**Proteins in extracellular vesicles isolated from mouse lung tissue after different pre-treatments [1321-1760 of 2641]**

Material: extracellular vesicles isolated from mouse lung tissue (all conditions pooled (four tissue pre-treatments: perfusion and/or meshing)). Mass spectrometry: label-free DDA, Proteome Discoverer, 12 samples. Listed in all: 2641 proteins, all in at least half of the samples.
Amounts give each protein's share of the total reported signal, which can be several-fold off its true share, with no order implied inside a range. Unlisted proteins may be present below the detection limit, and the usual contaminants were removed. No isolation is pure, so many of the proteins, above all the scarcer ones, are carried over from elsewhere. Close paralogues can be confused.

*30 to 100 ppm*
Aig1
Aox3
Atp5me
Bpnt1
C1qc
Cds1
Ddx39b
Dtna
Erlin1
Get3
Hadha
Hck
Hspa13
Lbr
Mblac2
Nap1l4
Prkcz
Qpctl
Rheb
Slc12a9
Slc35a1
St13
Tlr3
Usp9x
Ywhab

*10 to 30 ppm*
A2ml1
Abca8b
Abcb6
Abcg2
Abhd13
Abhd17b
Acadl
Acbd3
Aco1
Acsl4
Adcy9
Adk
Afm
Agps
Ak2
Akap5
Akap7
Aldh16a1
Aldh1l1
Alg12
Alg3
Alox5
Amfr
Antxr1
Antxr2
Ap3b1
Arf5
Arf6
Arhgef2
Arrb1
Asl
Atl2
Atp11c
Atp13a1
Atp6ap2
Atp6v1b2
Atp6v1d
Atp6v1e1
Atp7a
Atp7b
B3galt6
B3gat3
B9d1
B9d2
Bag2
Bmpr1a
Bpifa1
C1galt1c1
C1qa
C1qb
C9
Cant1
Cc2d1b
Ccn1
Ccpg1
Cct5
Cd2
Cd81
Cd93
Cdc42bpg
Cdh13
Cds2
Cfp
Chia
Chmp1b1
Chmp2a
Chmp3
Chmp6
Clca1
Clcn3
Clec10a
Clec2d
Cnn2
Cnnm3
Cnpy4
Cnrip1
Comt
Copb2
Cotl1
Cpne2
Cpq
Crk
Csnk2a2
Ctdnep1
Ctsh
Ctsz
Cyb5d2
Cyp3a13
Cyp4a12a
Cyp4v2
Dcaf8
Ddr2
Ddx3x
Diaph1
Dipk1a
Dkc1
Dmd
Dnaja1
Dnajb12
Dnajb4
Dnajc1
Dnajc10
Dpy19l4
Dync1i2
Dynll2
Ecm1
Ednra
Eif3b
Elapor2
Eml2
Emp2
Enpp5
Epb41l3
Ephb3
Eps8l1
Eps8l2
Esd
Etfdh
Exoc3l4
Extl3
Fads2
Faf2
Fam234b
Fam3a
Farp2
Fcho2
Fermt3
Fetub
Fkbp7
Fmnl3
Folr1
Fyn
Gabrp
Galc
Galnt1
Galnt4
Gap43
Gas6
Gclc
Get1
Ggcx
Ggt1
Ghdc
Gimap4
Glce
Glmp
Glo1
Golga7
Golm2
Got2
Gpr107
Gpx7
Gpx8
Grhpr
Grk5
Grn
Gzma
H2-Eb1
Hexa
Hexb
Hfe
Hhatl
Hint1
Hopx
Hprt1
Hrg
Hyal2
Idh1
Igfbp6
Ighg2a
Ikbip
Impa1
Ipo5
Ipo7
Iqgap2
Itfg1
Itih4
Jchain
Kcp
Kctd10
Kdr
Kpnb1
Krit1
Lap3
Larp1
Lcn2
Lepr
Letmd1
Lgals3
Lgals9
Lmbrd2
Lmna
Loxl1
Lpp
Lrp4
Lrrc59
Ltbp2
Man1b1
Man2a2
Mapre1
Masp1
Matn4
Mboat1
Mbtps2
Mdh1
Mdh2
Megf9
Mfsd10
Mfsd5
Mgll
Mindy2
Mmp9
Mpc2
Mras
Mtco1
Mup6
Myo1e
Myo6
Myorg
Naga
Nagpa
Nap1l1
Nckap1l
Ndufa10
Ndufa13
Ndufa9
Ndufb6
Ndufs2
Ndufs3
Nebl
Nnt
Notch2
Nox4
Npepps
Npm1
Nt5c2
Nutf2
Ogdh
Ogfod3
Oplah
P01660, Ig kappa chain V-III region PC 3741/TEPC 111
P01807, Ig heavy chain V region X44
P2rx1
P2rx7
Pacc1
Pacsin3
Pam
Park7
Parvb
Pdcd10
Pebp1
Peds1
Pex11b
Pfkl
Pgm2
Pgm5
Phb2
Pigo
Pigr
Pip4k2c
Pip4p1
Pkn2
Pld1
Pld3
Plek
Plekho2
Plod1
Pls1
Plxnb1
Polr2a
Polr2h
Pomgnt1
Postn
Ppp2ca
Ppp3r1
Ppp6r3
Prex2
Prkcb
Prkci
Prkg2
Pros1
Prpsap2
Psmd1
Psmd13
Psmd7
Ptges
Ptms
Ptpn14
Ptprm
Pxdn
Pygb
Qsox2
Rab1b
Rab5c
Rac2
Rack1
Rad23b
Rap2b
Rasip1
Rcn3
Rdh10
Retnlg
Rhbdf1
Rnaset2a
Rnpep
Rock2
Rpl17
Rpl32
Rpl36a
Rpl9
Rps18
Rps7
Rpsa
Rtn1
Rusf1
S100a13
S1pr1
Samhd1
Scgb3a2
Sdhc
Sdk1
Sema3a
Septin9
Serinc1
Serpina1b
Serpina3k
Serping1
Set
Sh3bgrl
Sh3bgrl3
Sidt2
Sil1
Skic8
Skp1
Slc12a2
Slc14a1
Slc15a2
Slc25a11
Slc27a4
Slc2a1
Slc2a3
Slc2a4
Slc30a6
Slc35c1
Slc38a10
Slc7a10
Slk
Smpdl3b
Snx9
Soat1
Sod3
Sparcl1
Spon1
St3gal6
Steap3
Stip1
Strap
Stx12
Stx4
Sub1
Sun1
Tagln
Tapt1
Tars1
Tctn2
Tgfb1i1
Thbd
Tinagl1
Tln2
Tmcc2
Tmem120a
Tmem164
Tmem167b
Tmem168
Tmem175
Tmem222
Tmem231
Tmem67
Tmem87a
Tmtc3
Tmx4
Tnik
Tnpo1
Tollip
Tor1a
Tor4a
Tprg1l
Tpt1
Treml1
Trio
Tspan2
Tspan6
Ttr
Twsg1
Txndc15
Ube2l3
Unc13d
Uqcr10
Uqcrb
Usp5
Vapa
Vasp
Vps26b
Vps4b
Vsig10
Vti1b
Vwf
Washc5
Wdr26
Wwp1
Xxylt1
Yipf1
Ykt6
Zdhhc21
Zzef1